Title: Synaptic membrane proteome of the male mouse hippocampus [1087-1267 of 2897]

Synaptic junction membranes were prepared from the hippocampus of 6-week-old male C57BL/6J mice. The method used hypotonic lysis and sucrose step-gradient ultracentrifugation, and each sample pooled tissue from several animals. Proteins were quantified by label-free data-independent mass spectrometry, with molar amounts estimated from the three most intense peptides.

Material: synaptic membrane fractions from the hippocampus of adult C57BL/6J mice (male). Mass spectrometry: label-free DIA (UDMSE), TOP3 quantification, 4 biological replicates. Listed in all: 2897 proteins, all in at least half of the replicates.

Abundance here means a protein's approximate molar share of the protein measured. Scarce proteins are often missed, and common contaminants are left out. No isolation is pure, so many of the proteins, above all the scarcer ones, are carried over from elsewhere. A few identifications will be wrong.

Naip5 (Baculoviral IAP repeat-containing protein 1e): 0.023%; Prxl2a (Peroxiredoxin-like 2A): 0.023%, annotated in: cytoplasm and secreted; Aldh1l1 (Cytosolic 10-formyltetrahydrofolate dehydrogenase): 0.023%, annotated in: cytoplasm and cytosol; Wdr37 (WD repeat-containing protein 37): 0.023%, annotated in: cytoplasm and nucleus; Srgap3 (SLIT-ROBO Rho GTPase-activating protein 3): 0.023%; Ggt7 (Glutathione hydrolase 7): 0.023%, annotated in: membrane; Rps9 (Small ribosomal subunit protein uS4): 0.023%, annotated in: cytoplasm and nucleus; Ndufb10 (NADH dehydrogenase [ubiquinone] 1 beta subcomplex subunit 10): 0.022%, annotated in: mitochondrion; Cep170b (Centrosomal protein of 170 kDa protein B): 0.022%, annotated in: cytoplasm and cytoskeleton; Ckap4 (Cytoskeleton-associated protein 4): 0.022%, annotated in: endoplasmic reticulum and cell membrane; Cast (Calpastatin): 0.022%; Macroh2a1 (Core histone macro-H2A.1): 0.022%, annotated in: nucleus and chromosome; Spef2 (Sperm flagellar protein 2): 0.022%, annotated in: cell projection and cilium; Nckipsd (NCK-interacting protein with SH3 domain): 0.022%, annotated in: nucleus; Surf4 (Surfeit locus protein 4): 0.022%, annotated in: endoplasmic reticulum and Golgi; Slc7a5 (Large neutral amino acids transporter small subunit 1): 0.022%, annotated in: apical cell membrane and cell membrane; Ndufb3 (NADH dehydrogenase [ubiquinone] 1 beta subcomplex subunit 3): 0.022%, annotated in: mitochondrion; App (Amyloid-beta precursor protein): 0.022%, annotated in: cell membrane and membrane; Slc12a2 (Solute carrier family 12 member 2): 0.022%, annotated in: basolateral cell membrane; Arl8b (ADP-ribosylation factor-like protein 8B): 0.022%, annotated in: late endosome membrane and lysosome.
Kcnd2 (A-type voltage-gated potassium channel KCND2): 0.022%, annotated in: cell membrane and cell projection; Rps7 (Small ribosomal subunit protein eS7): 0.022%, annotated in: cytoplasm and cytoskeleton; Abi2 (Abl interactor 2): 0.022%, annotated in: cell projection and lamellipodium; Plgrkt (Plasminogen receptor (KT)): 0.022%, annotated in: cell membrane; Pdia4 (Protein disulfide-isomerase A4): 0.022%, annotated in: endoplasmic reticulum and melanosome; Pcyox1 (Prenylcysteine oxidase 1): 0.022%, annotated in: lysosome; Mki67 (Proliferation marker protein Ki-67): 0.022%, annotated in: chromosome and nucleus; Cdipt (CDP-diacylglycerol--inositol 3-phosphatidyltransferase): 0.022%, annotated in: endoplasmic reticulum and cell membrane; Atp6v1g1 (V-type proton ATPase subunit G 1): 0.022%, annotated in: apical cell membrane; Rabgap1 (Rab GTPase-activating protein 1): 0.022%, annotated in: cytoplasm and cytosol; Omg (Oligodendrocyte-myelin glycoprotein): 0.022%, annotated in: cell membrane; Traf3 (TNF receptor-associated factor 3): 0.022%, annotated in: cytoplasm and endosome; Scn3a (Sodium channel protein type 3 subunit alpha): 0.022%, annotated in: cell membrane and basal cell membrane; Eef1d (Elongation factor 1-delta): 0.022%, annotated in: nucleus; Clpp (ATP-dependent Clp protease proteolytic subunit, mitochondrial): 0.022%, annotated in: mitochondrion; Cyb5r1 (NADH-cytochrome b5 reductase 1): 0.022%, annotated in: membrane; Trim2 (Tripartite motif-containing protein 2): 0.022%, annotated in: cytoplasm; Naxd (ATP-dependent (S)-NAD(P)H-hydrate dehydratase): 0.022%, annotated in: mitochondrion; Cntfr (Ciliary neurotrophic factor receptor subunit alpha): 0.022%, annotated in: cell membrane; Tmx2 (Thioredoxin-related transmembrane protein 2): 0.022%, annotated in: endoplasmic reticulum and mitochondrion.
Syt3 (Synaptotagmin-3): 0.022%, annotated in: cell membrane and cytoplasmic vesicle; Asrgl1 (Isoaspartyl peptidase/L-asparaginase): 0.022%, annotated in: cytoplasm; Acacb (Acetyl-CoA carboxylase 2): 0.022%, annotated in: mitochondrion; Them4 (Acyl-coenzyme A thioesterase THEM4): 0.021%, annotated in: cell membrane and cell projection; Ninl (Ninein-like protein): 0.021%, annotated in: cytoplasm and cytoskeleton; Kif15 (Kinesin-like protein KIF15): 0.021%, annotated in: cytoplasm and cytoskeleton; Tenm2 (Teneurin-2): 0.021%, annotated in: cell membrane and presynaptic cell membrane; Gvin1 (Interferon-induced very large GTPase 1): 0.021%, annotated in: cytoplasm and cytosol; Clybl (Citramalyl-CoA lyase, mitochondrial): 0.021%, annotated in: mitochondrion; Slc4a8 (Electroneutral sodium bicarbonate exchanger 1): 0.021%, annotated in: cell membrane and apical cell membrane; Bcap31 (B-cell receptor-associated protein 31): 0.021%, annotated in: endoplasmic reticulum; Gas7 (Growth arrest-specific protein 7): 0.021%, annotated in: cytoplasm; Rpl35 (Large ribosomal subunit protein uL29): 0.021%, annotated in: cytoplasm; Rpl15 (Large ribosomal subunit protein eL15): 0.021%, annotated in: cytoplasm; Ccdc88c (Protein Daple): 0.021%, annotated in: cytoplasm and cell junction; Cand1 (Cullin-associated NEDD8-dissociated protein 1): 0.021%, annotated in: cytoplasm and nucleus; Pacs1 (Phosphofurin acidic cluster sorting protein 1): 0.021%, annotated in: Golgi; Luzp1 (Leucine zipper protein 1): 0.021%, annotated in: cytoplasm and cytoskeleton; Ogt (UDP-N-acetylglucosamine--peptide N-acetylglucosaminyltransferase 110 kDa subunit): 0.021%, annotated in: cytoplasm and nucleus; Slc27a1 (Long-chain fatty acid transport protein 1): 0.021%, annotated in: cell membrane and mitochondrion.
Dab2ip (Disabled homolog 2-interacting protein): 0.021%, annotated in: cytoplasm and cell membrane; Nsd1 (Histone-lysine N-methyltransferase, H3 lysine-36 specific): 0.021%, annotated in: nucleus and chromosome; Syn3 (Synapsin-3): 0.021%, annotated in: cytoplasmic vesicle and secretory vesicle; Rpl13a (Large ribosomal subunit protein uL13): 0.021%, annotated in: cytoplasm; Ndrg4 (Protein NDRG4): 0.021%, annotated in: cytoplasm and cytosol; Atl3 (Atlastin-3): 0.021%, annotated in: endoplasmic reticulum; Timm9 (Mitochondrial import inner membrane translocase subunit Tim9): 0.021%, annotated in: mitochondrion; Prkar1a (cAMP-dependent protein kinase type I-alpha regulatory subunit): 0.021%, annotated in: cell membrane; Coro2b (Coronin-2B): 0.021%, annotated in: cytoplasm and cytoskeleton; Adcy9 (Adenylate cyclase type 9): 0.021%, annotated in: cell membrane; Tagln3 (Transgelin-3): 0.021%; Rps27a (Ubiquitin-ribosomal protein eS31 fusion protein): 0.021%, annotated in: cytoplasm and nucleus; Grid2 (Glutamate receptor ionotropic, delta-2): 0.02%, annotated in: postsynaptic cell membrane; Ssr4 (Translocon-associated protein subunit delta): 0.02%, annotated in: endoplasmic reticulum; Smarca1 (SWI/SNF-related matrix-associated actin-dependent regulator of chromatin subfamily A member 1): 0.02%, annotated in: nucleus; Shisa6 (Protein shisa-6): 0.02%, annotated in: postsynaptic density membrane; Itpka (Inositol-trisphosphate 3-kinase A): 0.02%, annotated in: cytoplasm and cytoskeleton; Apmap (Adipocyte plasma membrane-associated protein): 0.02%, annotated in: membrane; Rab35 (Ras-related protein Rab-35): 0.02%, annotated in: cell membrane and membrane; Chl1 (Neural cell adhesion molecule L1-like protein): 0.02%, annotated in: cell membrane and secreted.
Brsk1 (Serine/threonine-protein kinase BRSK1): 0.02%, annotated in: cytoplasm and nucleus; Fech (Ferrochelatase, mitochondrial): 0.02%, annotated in: mitochondrion; Hspa4l (Heat shock 70 kDa protein 4L): 0.02%, annotated in: cytoplasm and nucleus; Cdc37 (Hsp90 co-chaperone Cdc37): 0.02%, annotated in: cytoplasm; Cyld (Ubiquitin carboxyl-terminal hydrolase CYLD): 0.02%, annotated in: cytoplasm and perinuclear region; Lypd1 (Ly6/PLAUR domain-containing protein 1): 0.02%, annotated in: cell membrane; Prrt3 (Proline-rich transmembrane protein 3): 0.02%, annotated in: membrane; Lrrk2 (Leucine-rich repeat serine/threonine-protein kinase 2): 0.02%, annotated in: cytoplasmic vesicle and perikaryon; Entpd2 (Ectonucleoside triphosphate diphosphohydrolase 2): 0.02%, annotated in: cell membrane; Dop1a (Protein DOP1A): 0.02%, annotated in: Golgi; Micu3 (Calcium uptake protein 3, mitochondrial): 0.02%, annotated in: mitochondrion; Rufy3 (Protein RUFY3): 0.02%, annotated in: cytoplasm and endomembrane system; Aldh1b1 (Aldehyde dehydrogenase X, mitochondrial): 0.02%, annotated in: mitochondrion; Mtdh (Protein LYRIC): 0.02%, annotated in: endoplasmic reticulum and nucleus; Gdpd1 (Lysophospholipase D GDPD1): 0.02%, annotated in: cytoplasm and membrane; Rab24 (Ras-related protein Rab-24): 0.02%, annotated in: cytoplasm and cytosol; Ubr4 (E3 ubiquitin-protein ligase UBR4): 0.02%, annotated in: cytoplasm and cytoskeleton; Polr2a (DNA-directed RNA polymerase II subunit RPB1): 0.02%, annotated in: nucleus and cytoplasm; Eif5a (Eukaryotic translation initiation factor 5A-1): 0.02%, annotated in: cytoplasm and nucleus; Pcbp2 (Poly(rC)-binding protein 2): 0.02%, annotated in: nucleus and cytoplasm.
Gpc4 (Glypican-4): 0.02%, annotated in: cell membrane and secreted; Syncrip (Heterogeneous nuclear ribonucleoprotein Q): 0.02%, annotated in: nucleus and nucleoplasm; Mpp3 (MAGUK p55 subfamily member 3): 0.02%, annotated in: apical cell membrane and cell membrane; Cpt1c (Palmitoyl thioesterase CPT1C): 0.02%, annotated in: synapse and cell projection; Gpd1 (Glycerol-3-phosphate dehydrogenase [NAD(+)], cytoplasmic): 0.02%, annotated in: cytoplasm; Gcn1 (Stalled ribosome sensor GCN1): 0.02%, annotated in: cytoplasm; Prdx1 (Peroxiredoxin-1): 0.02%, annotated in: cytoplasm; Adgra1 (Adhesion G protein-coupled receptor A1): 0.02%, annotated in: membrane; Syt7 (Synaptotagmin-7): 0.019%, annotated in: cell membrane and presynaptic cell membrane; Coro1c (Coronin-1C): 0.019%, annotated in: cell membrane and cell projection; Ppib (Peptidyl-prolyl cis-trans isomerase B): 0.019%, annotated in: endoplasmic reticulum and melanosome; Ndufv3 (NADH dehydrogenase [ubiquinone] flavoprotein 3, mitochondrial): 0.019%, annotated in: mitochondrion; Sfpq (Splicing factor, proline- and glutamine-rich): 0.019%, annotated in: nucleus and cytoplasm; Strn (Striatin): 0.019%, annotated in: cytoplasm and membrane; Marcksl1 (MARCKS-related protein): 0.019%, annotated in: cytoplasm and cytoskeleton; Nomo1 (BOS complex subunit NOMO1): 0.019%, annotated in: endoplasmic reticulum; Scn1a (Sodium channel protein type 1 subunit alpha): 0.019%, annotated in: cell membrane; Adgrb1 (Adhesion G protein-coupled receptor B1): 0.019%, annotated in: cell membrane and cell projection; Pcnt (Pericentrin): 0.019%, annotated in: cytoplasm and cytoskeleton; Pdxk (Pyridoxal kinase): 0.019%, annotated in: cytoplasm and cytosol.
Atl2 (Atlastin-2): 0.019%, annotated in: endoplasmic reticulum; Slc25a25 (Mitochondrial adenyl nucleotide antiporter SLC25A25): 0.019%, annotated in: mitochondrion; Ankrd26 (Ankyrin repeat domain-containing protein 26): 0.019%, annotated in: cytoplasm and cytosol; Scn9a (Sodium channel protein type 9 subunit alpha): 0.019%, annotated in: cell membrane and cell projection; Kcnab2 (Voltage-gated potassium channel subunit beta-2): 0.019%, annotated in: cytoplasm and membrane; Celsr3 (Cadherin EGF LAG seven-pass G-type receptor 3): 0.019%, annotated in: cell membrane; Tf (Serotransferrin): 0.019%, annotated in: secreted; Letmd1 (LETM1 domain-containing protein 1): 0.019%, annotated in: mitochondrion and nucleus; Plxna1 (Plexin-A1): 0.019%, annotated in: cell membrane; Myadm (Myeloid-associated differentiation marker): 0.019%, annotated in: membrane; Erbin (Erbin): 0.019%, annotated in: cell junction and hemidesmosome; Srr (Serine racemase): 0.019%; Kif11 (Kinesin-like protein KIF11): 0.019%, annotated in: cytoplasm and cytoskeleton; Stim1 (Stromal interaction molecule 1): 0.019%, annotated in: cell membrane and endoplasmic reticulum; Tln2 (Talin-2): 0.019%, annotated in: cytoplasm and cell junction; Get3 (ATPase GET3): 0.019%, annotated in: cytoplasm and endoplasmic reticulum; Ap1b1 (AP-1 complex subunit beta-1): 0.019%, annotated in: cytoplasmic vesicle and clathrin-coated vesicle membrane; Rbmx (RNA-binding motif protein, X chromosome): 0.019%, annotated in: nucleus; Lrrc57 (Leucine-rich repeat-containing protein 57): 0.019%, annotated in: membrane; Slc25a13 (Electrogenic aspartate/glutamate antiporter SLC25A13, mitochondrial): 0.019%, annotated in: mitochondrion.
Spg11 (Spatacsin): 0.019%, annotated in: cytoplasm and cytosol; Lmtk3 (Serine/threonine-protein kinase LMTK3): 0.019%, annotated in: membrane and cell projection; Kif5c (Kinesin heavy chain isoform 5C): 0.019%, annotated in: cytoplasm and cytoskeleton; Actr3b (Actin-related protein 3B): 0.019%, annotated in: cytoplasm and cytoskeleton; Tnrc18 (Trinucleotide repeat-containing gene 18 protein): 0.019%; Camkk2 (Calcium/calmodulin-dependent protein kinase kinase 2): 0.019%, annotated in: nucleus and cytoplasm; Tbc1d10b (TBC1 domain family member 10B): 0.019%, annotated in: cytoplasm; H2bu2 (H2B.U histone 2): 0.019%, annotated in: nucleus and chromosome; Pycr2 (Pyrroline-5-carboxylate reductase 2): 0.019%, annotated in: cytoplasm and mitochondrion; Gng3 (Guanine nucleotide-binding protein G(I)/G(S)/G(O) subunit gamma-3): 0.019%, annotated in: cell membrane; Lancl2 (LanC-like protein 2): 0.019%, annotated in: nucleus and cytoplasm; Mthfd1 (C-1-tetrahydrofolate synthase, cytoplasmic): 0.019%, annotated in: cytoplasm; Abcd3 (ATP-binding cassette sub-family D member 3): 0.019%, annotated in: peroxisome; Gpc1 (Glypican-1): 0.019%, annotated in: cell membrane and endosome; Cacna1a (Voltage-dependent P/Q-type calcium channel subunit alpha-1A): 0.019%, annotated in: cell membrane; Ivd (Isovaleryl-CoA dehydrogenase, mitochondrial): 0.019%, annotated in: mitochondrion; Emc4 (ER membrane protein complex subunit 4): 0.019%, annotated in: endoplasmic reticulum; Cdk5rap2 (CDK5 regulatory subunit-associated protein 2): 0.019%, annotated in: cytoplasm and cytoskeleton; Actr1a (Alpha-centractin): 0.019%, annotated in: cytoplasm and cytoskeleton; Rdh14 (Retinol dehydrogenase 14): 0.019%.
Abhd16a (Phosphatidylserine lipase ABHD16A): 0.019%, annotated in: membrane; Arhgap44 (Rho GTPase-activating protein 44): 0.019%, annotated in: cell projection and dendritic spine; Prdx6 (Peroxiredoxin-6): 0.019%, annotated in: cytoplasm and lysosome; Sez6l (Seizure 6-like protein): 0.018%, annotated in: cell membrane and endoplasmic reticulum; Eif4h (Eukaryotic translation initiation factor 4H): 0.018%, annotated in: cytoplasm and perinuclear region; Psma5 (Proteasome subunit alpha type-5): 0.018%, annotated in: cytoplasm and nucleus; Eloc (Elongin-C): 0.018%, annotated in: nucleus; Rab11fip2 (Rab11 family-interacting protein 2): 0.018%, annotated in: cell membrane and recycling endosome membrane; Gnal (Guanine nucleotide-binding protein G(olf) subunit alpha): 0.018%, annotated in: cell membrane; Kctd16 (BTB/POZ domain-containing protein KCTD16): 0.018%, annotated in: presynaptic cell membrane and postsynaptic cell membrane; H1-2 (Histone H1.2): 0.018%, annotated in: nucleus and chromosome; Tecr (Very-long-chain enoyl-CoA reductase): 0.018%, annotated in: endoplasmic reticulum; Acadl (Long-chain specific acyl-CoA dehydrogenase, mitochondrial): 0.018%, annotated in: mitochondrion; Mecr (Enoyl-[acyl-carrier-protein] reductase, mitochondrial): 0.018%, annotated in: mitochondrion; Cnpy2 (Protein canopy homolog 2): 0.018%, annotated in: endoplasmic reticulum; Ap3b2 (AP-3 complex subunit beta-2): 0.018%, annotated in: cytoplasmic vesicle and clathrin-coated vesicle membrane; Dtna (Dystrobrevin alpha): 0.018%, annotated in: cytoplasm and synapse; Kpnb1 (Importin subunit beta-1): 0.018%, annotated in: cytoplasm and nucleus; Pals2 (Protein PALS2): 0.018%, annotated in: membrane; Trim46 (Tripartite motif-containing protein 46): 0.018%, annotated in: cell projection and axon.
Atp5me (ATP synthase F(0) complex subunit e, mitochondrial): 0.018%, annotated in: mitochondrion.